**Danio rerio eif3jb – Eukaryotic translation initiation factor 3 subunit J-B [Q803P1]**

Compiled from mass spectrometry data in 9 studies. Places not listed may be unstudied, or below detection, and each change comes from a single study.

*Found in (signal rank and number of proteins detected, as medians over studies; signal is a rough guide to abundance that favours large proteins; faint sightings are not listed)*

* brain  rank 550 of 800 (1 study)
* retina  rank 850 of 1300 (1 study)
* larval trunk  rank 1800 of 5700 (1 study)
* liver  rank 2100 of 5200 (1 study)
* ventricle  rank 2300 of 5000 (1 study)
* atrium  rank 2400 of 5300 (1 study)
* larva  rank 2900 of 6000 (1 study)
* embryo  rank 3200 of 5700 (2 studies, 2000 to 4400)
* sperm  rank 2900 of 4700 (1 study)